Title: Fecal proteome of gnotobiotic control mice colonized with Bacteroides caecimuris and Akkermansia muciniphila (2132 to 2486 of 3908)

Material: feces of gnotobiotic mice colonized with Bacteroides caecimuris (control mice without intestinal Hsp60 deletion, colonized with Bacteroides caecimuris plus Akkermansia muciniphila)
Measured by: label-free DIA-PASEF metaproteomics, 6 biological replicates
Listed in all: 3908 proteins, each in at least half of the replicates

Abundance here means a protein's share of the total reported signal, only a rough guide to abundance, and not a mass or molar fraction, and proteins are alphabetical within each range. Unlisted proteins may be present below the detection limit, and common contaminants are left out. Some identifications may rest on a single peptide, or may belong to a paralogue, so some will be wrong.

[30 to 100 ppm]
A4V03_00025 (Oxidoreductase) from Bacteroides caecimuris; A4V03_00135 (N-acylglucosamine 2-epimerase) from Bacteroides caecimuris; A4V03_00165 (Peptidyl-prolyl cis-trans isomerase) from Bacteroides caecimuris; A4V03_00270 (ISAs1 family transposase) from Bacteroides caecimuris; A4V03_00410 (dihydropteroate synthase) from Bacteroides caecimuris; A4V03_00500 (Family 88 glycosyl hydrolase) from Bacteroides caecimuris; A4V03_00685 (Acyltransferase) from Bacteroides caecimuris; A4V03_00690 (NigD-like C-terminal beta sandwich domain-containing protein) from Bacteroides caecimuris; A4V03_00835 (N-acetyltransferase) from Bacteroides caecimuris; A4V03_00935 (histidine kinase) from Bacteroides caecimuris; A4V03_01030 (Uncharacterized protein) from Bacteroides caecimuris; A4V03_01100 (DNA polymerase III subunit delta) from Bacteroides caecimuris; A4V03_01180 (ABC transporter ATP-binding protein) from Bacteroides caecimuris; A4V03_01465 (Iron-sulfur cluster carrier protein) from Bacteroides caecimuris; A4V03_01495 (Uncharacterized protein) from Bacteroides caecimuris; A4V03_01595 (Nucleotide modification associated domain-containing protein) from Bacteroides caecimuris; A4V03_01600 (DoxX family protein) from Bacteroides caecimuris; A4V03_01665 (L-threonylcarbamoyladenylate synthase) from Bacteroides caecimuris; A4V03_01670 (Chloride channel protein) from Bacteroides caecimuris; A4V03_01705 (Helix-turn-helix domain-containing protein) from Bacteroides caecimuris; A4V03_01805 (Collagen-binding protein) from Bacteroides caecimuris; A4V03_01910 (Chromosome partitioning protein ParB) from Bacteroides caecimuris; A4V03_01970 (Dolichol-P-glucose synthetase) from Bacteroides caecimuris; A4V03_01990 (HYDIN/VesB/CFA65-like Ig-like domain-containing protein) from Bacteroides caecimuris; A4V03_02005 (ABC transporter ATP-binding protein) from Bacteroides caecimuris.
A4V03_02015 (Mechanosensing system component YbdG) from Bacteroides caecimuris; A4V03_02135 (Glycosyl hydrolase family 88) from Bacteroides caecimuris; A4V03_02155 (histidine kinase) from Bacteroides caecimuris; A4V03_02625 (ATPase) from Bacteroides caecimuris; A4V03_02830 (Uncharacterized protein) from Bacteroides caecimuris; A4V03_03020 (Uncharacterized protein) from Bacteroides caecimuris; A4V03_03065 (DNA helicase) from Bacteroides caecimuris; A4V03_03455 (Uncharacterized protein) from Bacteroides caecimuris; A4V03_03995 (Uncharacterized protein) from Bacteroides caecimuris; A4V03_04015 (Cell filamentation protein Fic) from Bacteroides caecimuris; A4V03_04045 (Type I restriction enzyme endonuclease subunit) from Bacteroides caecimuris; A4V03_04125 (Uncharacterized protein) from Bacteroides caecimuris; A4V03_04330 (Outer membrane protein beta-barrel domain-containing protein) from Bacteroides caecimuris; A4V03_04405 (YbbR-like domain-containing protein) from Bacteroides caecimuris; A4V03_04465 (Uncharacterized protein) from Bacteroides caecimuris; A4V03_04510 (thioredoxin-dependent peroxiredoxin) from Bacteroides caecimuris; A4V03_04640 (Uncharacterized protein) from Bacteroides caecimuris; A4V03_04665 (AAA family ATPase) from Bacteroides caecimuris; A4V03_04735 (SusC/RagA family TonB-linked outer membrane protein) from Bacteroides caecimuris; A4V03_04740 (DUF4958 domain-containing protein) from Bacteroides caecimuris; A4V03_05245 (SMI1/KNR4 family protein) from Bacteroides caecimuris; A4V03_05385 (L-serine dehydratase) from Bacteroides caecimuris; A4V03_05780 (DNA mimic protein DMP19 C-terminal domain-containing protein) from Bacteroides caecimuris; A4V03_05825 (Transposase IS66 central domain-containing protein) from Bacteroides caecimuris; A4V03_05885 (AAA family ATPase) from Bacteroides caecimuris.
A4V03_05890 (Uncharacterized protein) from Bacteroides caecimuris; A4V03_06280 (Dolichyl-phosphate beta-D-mannosyltransferase) from Bacteroides caecimuris; A4V03_06340 (Acyltransferase) from Bacteroides caecimuris; A4V03_06360 (TolC family protein) from Bacteroides caecimuris; A4V03_06370 (Acriflavine resistance protein B) from Bacteroides caecimuris; A4V03_06620 (YtxH domain-containing protein) from Bacteroides caecimuris; A4V03_06835 (S-layer protein) from Bacteroides caecimuris; A4V03_06960 (Cyclic nucleotide-binding protein) from Bacteroides caecimuris; A4V03_07710 (DNA primase) from Bacteroides caecimuris; A4V03_07810 (DUF1016 family protein) from Bacteroides caecimuris; A4V03_08135 (Recombinase RecB) from Bacteroides caecimuris; A4V03_08345 (VWFA domain-containing protein) from Bacteroides caecimuris; A4V03_08395 (Clp protease ClpC) from Bacteroides caecimuris; A4V03_08405 (Patatin) from Bacteroides caecimuris; A4V03_08575 (Lipid kinase) from Bacteroides caecimuris; A4V03_08655 (ATP-dependent RNA helicase) from Bacteroides caecimuris; A4V03_08680 (Uncharacterized protein) from Bacteroides caecimuris; A4V03_08805 (Outer membrane protein assembly factor) from Bacteroides caecimuris; A4V03_08890 (Phospholipase) from Bacteroides caecimuris; A4V03_08940 (Response regulator transcription factor) from Bacteroides caecimuris; A4V03_08975 (Penicillin-binding protein) from Bacteroides caecimuris; A4V03_09300 (Long-chain fatty acid--CoA ligase) from Bacteroides caecimuris; A4V03_09375 (Uncharacterized protein) from Bacteroides caecimuris; A4V03_09420 (6-bladed beta-propeller) from Bacteroides caecimuris; A4V03_09470 (DNA 3'-5' helicase) from Bacteroides caecimuris.
A4V03_09590 (Pseudouridine synthase) from Bacteroides caecimuris; A4V03_09615 (B12-binding domain-containing radical SAM protein) from Bacteroides caecimuris; A4V03_10060 (UvrABC system protein A) from Bacteroides caecimuris; A4V03_10115 (Threonyl/alanyl tRNA synthetase SAD domain-containing protein) from Bacteroides caecimuris; A4V03_10225 (Aminodeoxychorismate/anthranilate synthase component II) from Bacteroides caecimuris; A4V03_10535 (V-type ATP synthase subunit D) from Bacteroides caecimuris; A4V03_10850 (NAD(P)H nitroreductase) from Bacteroides caecimuris; A4V03_10885 (Pyridoxal phosphate homeostasis protein) from Bacteroides caecimuris; A4V03_11350 (exo-alpha-sialidase) from Bacteroides caecimuris; A4V03_11490 (Integration host factor subunit beta) from Bacteroides caecimuris; A4V03_11720 (Uncharacterized protein) from Bacteroides caecimuris; A4V03_11790 (Uncharacterized protein) from Bacteroides caecimuris; A4V03_12070 (Sulfatase) from Bacteroides caecimuris; A4V03_12385 (3-deoxy-D-manno-octulosonate 8-phosphate phosphatase) from Bacteroides caecimuris; A4V03_12410 (Carbonate dehydratase) from Bacteroides caecimuris; A4V03_12670 (alpha-L-fucosidase) from Bacteroides caecimuris; A4V03_12970 (Acetyl-CoA carboxylase biotin carboxylase subunit) from Bacteroides caecimuris; A4V03_12975 (Acetyl-CoA carboxylase biotin carboxyl carrier protein subunit) from Bacteroides caecimuris; A4V03_12980 (Propionyl-CoA carboxylase beta chain) from Bacteroides caecimuris; A4V03_13000 (Phosphoesterase) from Bacteroides caecimuris; A4V03_13205 (Outer membrane protein beta-barrel domain-containing protein) from Bacteroides caecimuris; A4V03_13340 (rRNA cytosine-C5-methyltransferase) from Bacteroides caecimuris; A4V03_13380 (Peptidase M64) from Bacteroides caecimuris; A4V03_13420 (Uncharacterized protein) from Bacteroides caecimuris; A4V03_13485 (Isocitrate dehydrogenase [NADP]) from Bacteroides caecimuris.
A4V03_13730 (Multidrug export protein MepA) from Bacteroides caecimuris; A4V03_13795 (HDIG domain-containing protein) from Bacteroides caecimuris; A4V03_14015 (Aminopeptidase) from Bacteroides caecimuris; A4V03_14020 (Internalin) from Bacteroides caecimuris; A4V03_14160 (Glycosyl hydrolase) from Bacteroides caecimuris; A4V03_14250 (Acriflavin resistance protein) from Bacteroides caecimuris; A4V03_14355 (Uncharacterized protein) from Bacteroides caecimuris; A4V03_14555 (Lipoprotein) from Bacteroides caecimuris; A4V03_14680 (Uncharacterized protein) from Bacteroides caecimuris; A4V03_14710 (SusC/RagA family TonB-linked outer membrane protein) from Bacteroides caecimuris; A4V03_14935 (Alpha/beta hydrolase fold-3 domain-containing protein) from Bacteroides caecimuris; A4V03_14940 (beta-glucosidase) from Bacteroides caecimuris; A4V03_15020 (SusC/RagA family protein) from Bacteroides caecimuris; A4V03_15610 (AAA family ATPase) from Bacteroides caecimuris; A4V03_15730 (Phosphate butyryltransferase) from Bacteroides caecimuris; A4V03_16720 (Uracil phosphoribosyltransferase) from Bacteroides caecimuris; A4V03_16800 (Uncharacterized protein) from Bacteroides caecimuris; A4V03_17475 (Glycoside hydrolase) from Bacteroides caecimuris; A4V03_17760 (DNA topoisomerase (ATP-hydrolyzing)) from Bacteroides caecimuris; A4V03_17815 (AraC family transcriptional regulator) from Bacteroides caecimuris; A4V03_17835 (Oxaloacetate decarboxylase) from Bacteroides caecimuris; A4V03_17970 (DUF6377 domain-containing protein) from Bacteroides caecimuris; A4V03_18035 (SusC/RagA family TonB-linked outer membrane protein) from Bacteroides caecimuris; A4V03_18055 (DUF1735 domain-containing protein) from Bacteroides caecimuris; A4V03_18120 (DUF5117 domain-containing protein) from Bacteroides caecimuris.
A4V03_18290 (RagB/SusD family nutrient uptake outer membrane protein) from Bacteroides caecimuris; A4V03_18775 (histidine kinase) from Bacteroides caecimuris; A4V03_18790 (Carbohydrate kinase) from Bacteroides caecimuris; A4V03_18840 (Transmembrane protein) from Bacteroides caecimuris; A4V03_18875 (Rpn family recombination-promoting nuclease/putative transposase) from Bacteroides caecimuris; A4V03_19030 (LacI family transcriptional regulator) from Bacteroides caecimuris; A4V03_19100 (SbsA Ig-like domain-containing protein) from Bacteroides caecimuris; A4V03_19135 (Haloacid dehalogenase) from Bacteroides caecimuris; A4V03_19165 (Uncharacterized protein) from Bacteroides caecimuris; A4V03_19205 (Glycosyl transferase family 1) from Bacteroides caecimuris; A4V03_19685 (Arylsulfatase) from Bacteroides caecimuris; A4V03_19705 (DUF3823 domain-containing protein) from Bacteroides caecimuris; A4V03_19995 (Glutaminase) from Bacteroides caecimuris; A4V03_20005 (Acetylornithine deacetylase) from Bacteroides caecimuris; Abat (4-aminobutyrate aminotransferase, mitochondrial) from Mus musculus; Acads (Short-chain specific acyl-CoA dehydrogenase, mitochondrial) from Mus musculus; Acadvl (Very long-chain specific acyl-CoA dehydrogenase, mitochondrial) from Mus musculus; Aco2 (Aconitate hydratase, mitochondrial) from Mus musculus; Adgrg7 (Adhesion G-protein coupled receptor G7) from Mus musculus; Ahcyl2 (Putative adenosylhomocysteinase 3) from Mus musculus; Akr1b1 (Aldo-keto reductase family 1 member B1) from Mus musculus; Aldh1b1 (Aldehyde dehydrogenase X, mitochondrial) from Mus musculus; Amuc_0025 (Tetratricopeptide TPR_2 repeat protein) from Akkermansia muciniphila; Amuc_0068 (2-C-methyl-D-erythritol 4-phosphate cytidylyltransferase) from Akkermansia muciniphila; Amuc_0094 (Small ribosomal subunit protein bS18) from Akkermansia muciniphila.
Amuc_0111 (Dihydroorotase, multifunctional complex type) from Akkermansia muciniphila; Amuc_0121 (Sulfatase) from Akkermansia muciniphila; Amuc_0174 (Uncharacterized protein) from Akkermansia muciniphila; Amuc_0374 (DNA polymerase III subunit alpha) from Akkermansia muciniphila; Amuc_0454 (Sialate O-acetylesterase domain-containing protein) from Akkermansia muciniphila; Amuc_0458 (Glutamine amidotransferase class-II) from Akkermansia muciniphila; Amuc_0530 (Transketolase) from Akkermansia muciniphila; Amuc_0539 (Glycoside hydrolase family 2 sugar binding) from Akkermansia muciniphila; Amuc_0541 (Ribonuclease G) from Akkermansia muciniphila; Amuc_0547 (Biopolymer transporter ExbD) from Akkermansia muciniphila; Amuc_0584 (Outer membrane autotransporter barrel domain protein) from Akkermansia muciniphila; Amuc_0627 (Peptidase M60 domain-containing protein) from Akkermansia muciniphila; Amuc_0691 (Thioredoxin) from Akkermansia muciniphila; Amuc_0694 (HlyD family efflux transporter periplasmic adaptor subunit) from Akkermansia muciniphila; Amuc_0724 (Glucan endo-1,3-beta-D-glucosidase) from Akkermansia muciniphila; Amuc_0738 (GMP synthase (glutamine-hydrolyzing)) from Akkermansia muciniphila; Amuc_0744 (Phospho-2-dehydro-3-deoxyheptonate aldolase) from Akkermansia muciniphila; Amuc_0803 (Coagulation factor 5/8 type domain protein) from Akkermansia muciniphila; Amuc_0823 (Lipid A deacylase LpxR family protein) from Akkermansia muciniphila; Amuc_0846 (alpha-L-fucosidase) from Akkermansia muciniphila; Amuc_0856 (YidE/YbjL duplication) from Akkermansia muciniphila; Amuc_0857 (Response regulator receiver protein) from Akkermansia muciniphila; Amuc_0967 (RNP-1 like RNA-binding protein) from Akkermansia muciniphila; Amuc_0973 (Monogalactosyldiacylglycerol synthase) from Akkermansia muciniphila; Amuc_0988 (TatD-related deoxyribonuclease) from Akkermansia muciniphila.
Amuc_1039 (Outer membrane autotransporter barrel domain protein) from Akkermansia muciniphila; Amuc_1063 (Ankyrin) from Akkermansia muciniphila; Amuc_1079 (L-aspartate oxidase) from Akkermansia muciniphila; Amuc_1100 (Uncharacterized protein) from Akkermansia muciniphila; Amuc_1182 (Sulfatase) from Akkermansia muciniphila; Amuc_1187 (Alpha-galactosidase) from Akkermansia muciniphila; Amuc_1220 (Alpha-N-acetylglucosaminidase) from Akkermansia muciniphila; Amuc_1263 (Probable nicotinate-nucleotide pyrophosphorylase [carboxylating]) from Akkermansia muciniphila; Amuc_1320 (MscS Mechanosensitive ion channel) from Akkermansia muciniphila; Amuc_1327 (3-oxoacyl-[acyl-carrier-protein] synthase 2) from Akkermansia muciniphila; Amuc_1397 (Histidine--tRNA ligase) from Akkermansia muciniphila; Amuc_1438 (Glycosyl hydrolase family 98 putative carbohydrate binding module) from Akkermansia muciniphila; Amuc_1440 (Nitroreductase) from Akkermansia muciniphila; Amuc_1500 (Polysaccharide deacetylase) from Akkermansia muciniphila; Amuc_1521 (site-specific DNA-methyltransferase (adenine-specific)) from Akkermansia muciniphila; Amuc_1524 (Prepilin-type N-terminal cleavage/methylation domain-containing protein) from Akkermansia muciniphila; Amuc_1531 (Anthranilate synthase) from Akkermansia muciniphila; Amuc_1583 (Prepilin-type N-terminal cleavage/methylation domain-containing protein) from Akkermansia muciniphila; Amuc_1588 (YlbF family regulator) from Akkermansia muciniphila; Amuc_1591 (Cytidyltransferase-related domain protein) from Akkermansia muciniphila; Amuc_1608 (NADH-quinone oxidoreductase subunit J) from Akkermansia muciniphila; Amuc_1618 (Riboflavin synthase) from Akkermansia muciniphila; Amuc_1704 (Uncharacterized protein) from Akkermansia muciniphila; Amuc_1770 (Transcriptional regulator, AsnC family) from Akkermansia muciniphila; Amuc_1775 (Aldo/keto reductase) from Akkermansia muciniphila.
Amuc_1781 (ATPase associated with various cellular activities AAA_3) from Akkermansia muciniphila; Amuc_1833 (L-fucose transporter) from Akkermansia muciniphila; Amuc_1865 (MotA/TolQ/ExbB proton channel) from Akkermansia muciniphila; Amuc_2001 (Putative lipoprotein) from Akkermansia muciniphila; Amuc_2030 (Transporter, hydrophobe/amphiphile efflux-1 (HAE1) family) from Akkermansia muciniphila; Amuc_2041 (Efflux transporter, RND family, MFP subunit) from Akkermansia muciniphila; Amuc_2102 (cysteine-S-conjugate beta-lyase) from Akkermansia muciniphila; Amuc_2106 (Malate dehydrogenase (Oxaloacetate-decarboxylating) (NADP(+))) from Akkermansia muciniphila; Amuc_2128 (Hydrogenase (NiFe) small subunit HydA) from Akkermansia muciniphila; Amuc_2137 (Nitroreductase) from Akkermansia muciniphila; Ang4 (Angiogenin-4) from Mus musculus; Aox4 (Aldehyde oxidase 4) from Mus musculus; arcB (Ornithine carbamoyltransferase) from Akkermansia muciniphila; argC (N-acetyl-gamma-glutamyl-phosphate reductase) from Akkermansia muciniphila; argH (Argininosuccinate lyase) from Bacteroides caecimuris; argS (Arginine--tRNA ligase) from Akkermansia muciniphila; Arl6ip5 (PRA1 family protein 3) from Mus musculus; Arvcf (Splicing regulator ARVCF) from Mus musculus; asd (Aspartate-semialdehyde dehydrogenase) from Akkermansia muciniphila; atpH (ATP synthase subunit delta) from Bacteroides caecimuris; Cab39 (Calcium-binding protein 39) from Mus musculus; Ceacam20 (Cell adhesion molecule CEACAM20) from Mus musculus; Clic1 (Chloride intracellular channel protein 1) from Mus musculus; Ctnna1 (Catenin alpha-1) from Mus musculus; Ctsh (Pro-cathepsin H) from Mus musculus.
Ctsz (Cathepsin Z) from Mus musculus; Cxadr (Coxsackievirus and adenovirus receptor homolog) from Mus musculus; Cyc1 (Cytochrome c1, heme protein, mitochondrial) from Mus musculus; Cyp2c55 (Cytochrome P450 2C55) from Mus musculus; cysQ (3'(2'),5'-bisphosphate nucleotidase CysQ) from Bacteroides caecimuris; cysS (Cysteine--tRNA ligase) from Akkermansia muciniphila; Dlst (Dihydrolipoyllysine-residue succinyltransferase component of 2-oxoglutarate dehydrogenase complex, mitochondrial) from Mus musculus; dnaJ (Chaperone protein DnaJ) from Akkermansia muciniphila; dnaX (DNA polymerase III subunit gamma/tau) from Bacteroides caecimuris; Dync1h1 (Cytoplasmic dynein 1 heavy chain 1) from Mus musculus; Enpp4 (Bis(5'-adenosyl)-triphosphatase enpp4) from Mus musculus; Entpd8 (Ectonucleoside triphosphate diphosphohydrolase 8) from Mus musculus; Eps8 (Epidermal growth factor receptor kinase substrate 8) from Mus musculus; Eps8l2 (Epidermal growth factor receptor kinase substrate 8-like protein 2) from Mus musculus; Esd (S-formylglutathione hydrolase) from Mus musculus; fhs (Formate--tetrahydrofolate ligase) from Akkermansia muciniphila; floA (Flotillin-like protein FloA) from Akkermansia muciniphila; folD (Bifunctional protein FolD) from Akkermansia muciniphila; Galc (Galactocerebrosidase) from Mus musculus; Galm (Galactose mutarotase) from Mus musculus; Gba1 (Lysosomal acid glucosylceramidase) from Mus musculus; Gdi1/Gdi2 (Rab GDP dissociation inhibitor alpha) from Mus musculus; Gfpt1 (Glutamine--fructose-6-phosphate aminotransferase [isomerizing] 1) from Mus musculus; Got2 (Aspartate aminotransferase, mitochondrial) from Mus musculus; gpmA (2,3-bisphosphoglycerate-dependent phosphoglycerate mutase) from Akkermansia muciniphila.
Grik3 (Glutamate receptor ionotropic, kainate 3) from Mus musculus; Gsn (Gelsolin) from Mus musculus; Gsto1 (Glutathione S-transferase omega-1) from Mus musculus; gyrB (DNA gyrase subunit B) from Akkermansia muciniphila; H2-D1/H2-K1 (H-2 class I histocompatibility antigen, D-B alpha chain) from Mus musculus; Hao2 (2-Hydroxyacid oxidase 2) from Mus musculus; hisG (ATP phosphoribosyltransferase) from Akkermansia muciniphila; hisI (Phosphoribosyl-AMP cyclohydrolase) from Akkermansia muciniphila; Hk1 (Hexokinase-1) from Mus musculus; Hmgcs2 (Hydroxymethylglutaryl-CoA synthase, mitochondrial) from Mus musculus; Hoga1 (4-hydroxy-2-oxoglutarate aldolase, mitochondrial) from Mus musculus; Hpx (Hemopexin) from Mus musculus; Ighv3-6 (Ig heavy chain V region 3-6) from Mus musculus; Impa1 (Inositol monophosphatase 1) from Mus musculus; infB (Translation initiation factor IF-2) from Akkermansia muciniphila; ispF (2-C-methyl-D-erythritol 2,4-cyclodiphosphate synthase) from Bacteroides caecimuris; ispH (4-hydroxy-3-methylbut-2-enyl diphosphate reductase) from Akkermansia muciniphila; leuA (2-isopropylmalate synthase) from Akkermansia muciniphila; leuS (Leucine--tRNA ligase) from Akkermansia muciniphila; lptC (LPS export ABC transporter periplasmic protein LptC) from Bacteroides caecimuris; lpxK (Tetraacyldisaccharide 4'-kinase) from Bacteroides caecimuris; Lta4h (Leukotriene A-4 hydrolase) from Mus musculus; lysA (Diaminopimelate decarboxylase) from Akkermansia muciniphila; maf (dTTP/UTP pyrophosphatase) from Bacteroides caecimuris; Manba (Beta-mannosidase) from Mus musculus.
Mapk6 (Mitogen-activated protein kinase 6) from Mus musculus; meaB (ATPase/protein kinase) from Bacteroides caecimuris; mgsA (Methylglyoxal synthase) from Bacteroides caecimuris; miaA (tRNA dimethylallyltransferase) from Bacteroides caecimuris; Mmp7 (Matrilysin) from Mus musculus; Mms19 (MMS19 nucleotide excision repair protein homolog) from Mus musculus; mnmA (tRNA-specific 2-thiouridylase MnmA) from Bacteroides caecimuris; mnmE (tRNA modification GTPase MnmE) from Bacteroides caecimuris; Mup2/Mup5 (Major urinary protein 2) from Mus musculus; Mup3/Mup4 (Major urinary protein 3) from Mus musculus; murC (UDP-N-acetylmuramate--L-alanine ligase) from Bacteroides caecimuris; Mylk (Myosin light chain kinase, smooth muscle) from Mus musculus; Nf2 (Merlin) from Mus musculus; Npas2 (Neuronal PAS domain-containing protein 2) from Mus musculus; nuoN (NADH-quinone oxidoreductase subunit N) from Akkermansia muciniphila; Nutf2 (Nuclear transport factor 2) from Mus musculus; obg (GTPase Obg) from Akkermansia muciniphila; Parp12 (Protein mono-ADP-ribosyltransferase PARP12) from Mus musculus; Pdhb (Pyruvate dehydrogenase E1 component subunit beta, mitochondrial) from Mus musculus; Pdia3 (Protein disulfide-isomerase A3) from Mus musculus; Pdia4 (Protein disulfide-isomerase A4) from Mus musculus; pdxJ (Pyridoxine 5'-phosphate synthase) from Bacteroides caecimuris; pheS (Phenylalanine--tRNA ligase alpha subunit) from Akkermansia muciniphila; pheT (Phenylalanine--tRNA ligase beta subunit) from Akkermansia muciniphila; Pld3 (5'-3' exonuclease PLD3) from Mus musculus.
Plpp1 (Phospholipid phosphatase 1) from Mus musculus; Pm20d1 (N-fatty-acyl-amino acid synthase/hydrolase PM20D1) from Mus musculus; Pon3 (Serum paraoxonase/lactonase 3) from Mus musculus; ppk (Polyphosphate kinase) from Bacteroides caecimuris; Prcp (Lysosomal Pro-X carboxypeptidase) from Mus musculus; Psen1 (Presenilin-1) from Mus musculus; Psmb1 (Proteasome subunit beta type-1) from Mus musculus; Psmb3 (Proteasome subunit beta type-3) from Mus musculus; Psmb4 (Proteasome subunit beta type-4) from Mus musculus; Psmc5 (26S proteasome regulatory subunit 8) from Mus musculus; purD (Phosphoribosylamine--glycine ligase) from Akkermansia muciniphila; Rack1 (Small ribosomal subunit protein RACK1) from Mus musculus; Rap1a/Rap1b (Ras-related protein Rap-1A) from Mus musculus; rho (Transcription termination factor Rho) from Akkermansia muciniphila; ribBA (Riboflavin biosynthesis protein RibBA) from Akkermansia muciniphila; ribH (6,7-dimethyl-8-ribityllumazine synthase) from Akkermansia muciniphila; rlmN (Probable dual-specificity RNA methyltransferase RlmN) from Bacteroides caecimuris; rnz (Ribonuclease Z) from Bacteroides caecimuris; Rpl15 (Large ribosomal subunit protein eL15) from Mus musculus; Rpl23a (Large ribosomal subunit protein uL23) from Mus musculus; Rpl26 (Large ribosomal subunit protein uL24) from Mus musculus; Rpl38 (Large ribosomal subunit protein eL38) from Mus musculus; rpmF (Large ribosomal subunit protein bL32) from Akkermansia muciniphila; rpmG (Large ribosomal subunit protein bL33) from Bacteroides caecimuris; Rps13 (Small ribosomal subunit protein uS15) from Mus musculus.
Rps16 (Small ribosomal subunit protein uS9) from Mus musculus; Rps18 (Small ribosomal subunit protein uS13) from Mus musculus; Rps2 (Small ribosomal subunit protein uS5) from Mus musculus; rsfS (Ribosomal silencing factor RsfS) from Bacteroides caecimuris; sbcD (Nuclease SbcCD subunit D) from Bacteroides caecimuris; Scarb2 (Lysosome membrane protein 2) from Mus musculus; Sdcbp (Syntenin-1) from Mus musculus; Sdcbp2 (Syntenin-2) from Mus musculus; Serpina3m (Serine protease inhibitor A3M) from Mus musculus; serS (Serine--tRNA ligase) from Akkermansia muciniphila; Slc16a1 (Monocarboxylate transporter 1) from Mus musculus; Slc16a10 (Monocarboxylate transporter 10) from Mus musculus; Slc25a20 (Mitochondrial carnitine/acylcarnitine carrier protein) from Mus musculus; Slc25a24 (Mitochondrial adenyl nucleotide antiporter SLC25A24) from Mus musculus; Slc30a7 (Zinc transporter 7) from Mus musculus; Slc5a8 (Sodium-coupled monocarboxylate transporter 1) from Mus musculus; Sqor (Sulfide:quinone oxidoreductase, mitochondrial) from Mus musculus; Sri (Sorcin) from Mus musculus; Syngr2 (Synaptogyrin-2) from Mus musculus; Syt7 (Synaptotagmin-7) from Mus musculus; Taldo1 (Transaldolase) from Mus musculus; Tmc4 (Voltage-gated chloride channel TMC4) from Mus musculus; Tmem160 (Transmembrane protein 160) from Mus musculus; Tmem45b (Transmembrane protein 45B) from Mus musculus; Trap1 (Heat shock protein 75 kDa, mitochondrial) from Mus musculus.
trmB (tRNA (guanine-N(7)-)-methyltransferase) from Bacteroides caecimuris; trpD (Anthranilate phosphoribosyltransferase) from Bacteroides caecimuris; Ugt3a1 (UDP-glucuronosyltransferase 3A1) from Mus musculus; Xpnpep1 (Xaa-Pro aminopeptidase 1) from Mus musculus; ychF (Ribosome-binding ATPase YchF) from Bacteroides caecimuris.